# A0A0K8RNS1 (Putative thioredoxin-like protein), Ixodes ricinus

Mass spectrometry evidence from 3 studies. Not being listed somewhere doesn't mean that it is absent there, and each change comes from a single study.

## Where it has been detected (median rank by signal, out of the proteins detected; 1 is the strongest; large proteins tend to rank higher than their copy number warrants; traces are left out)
* midgut: #260 of 820 (3 studies, 130 to 280)

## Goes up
* midgut of Ixodes ricinus nymphs; two days of feeding vs unfed: 1.8x (n=3)

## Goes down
* midgut of Ixodes ricinus nymphs; fully fed vs unfed: 2.9x (n=3)